Grip84, Gamma-tubulin complex component 2 homolog in Drosophila melanogaster

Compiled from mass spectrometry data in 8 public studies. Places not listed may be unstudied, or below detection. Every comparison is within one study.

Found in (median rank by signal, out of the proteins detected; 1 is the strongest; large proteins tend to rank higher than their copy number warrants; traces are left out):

preblastoderm embryo extract: rank 870 of 2500 (1 study)
S2R+ cells: rank 2100 of 4200 (1 study)
testis: rank 3500 of 5700 (1 study)
prepupa: rank 4600 of 6900 (1 study)

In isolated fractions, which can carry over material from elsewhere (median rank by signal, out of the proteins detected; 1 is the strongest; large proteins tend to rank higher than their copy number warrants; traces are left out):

embryo, nucleus: rank 500 of 3600 (1 study)
S2 cells, lipid droplets: rank 1100 of 4100 (1 study)

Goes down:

heterozygous dilp1 mutation vs mtDNA mutator alone [whole third instar Drosophila melanogaster larvae]: 2.1× (n=4)

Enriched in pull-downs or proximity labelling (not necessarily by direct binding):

Shu-FLAG pull-down vs luciferase-FLAG pull-down [anti-FLAG pull-downs from Drosophila melanogaster OSCs expressing Shu-FLAG vs anti-FLAG pull-downs from Drosophila melanogaster OSCs expressing luciferase-FLAG]: 3.9× (n=3)